UDP-glucose 6-dehydrogenase 3 (UGD3) in Oryza sativa

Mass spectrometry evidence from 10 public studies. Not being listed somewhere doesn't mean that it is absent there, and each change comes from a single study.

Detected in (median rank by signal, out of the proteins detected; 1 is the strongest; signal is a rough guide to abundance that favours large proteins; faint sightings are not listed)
- shoot (Oryza sativa with Rhizoctonia solani); #47 of 4300 (1 study)
- shoot; #48 of 4300 (1 study)
- cultured cells; #88 of 1900 (1 study)
- leaf (Oryza sativa with Magnaporthe oryzae); #120 of 2300 (1 study)
- seed; #330 of 6000 (1 study)
- leaf; #370 of 4500 (6 studies, 82 to 580)
- anther; #520 of 1700 (1 study)
- seedling; #900 of 4200 (1 study)

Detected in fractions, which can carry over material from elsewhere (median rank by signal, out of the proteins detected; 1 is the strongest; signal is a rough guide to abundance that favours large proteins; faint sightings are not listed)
- shoot, extracellular vesicles; #310 of 3900 (1 study)
- shoot, extracellular vesicles (Oryza sativa with Rhizoctonia solani); #320 of 3300 (1 study)

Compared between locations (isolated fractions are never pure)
- Oryza sativa | seed vs leaf | 2.1-fold lower (n=3)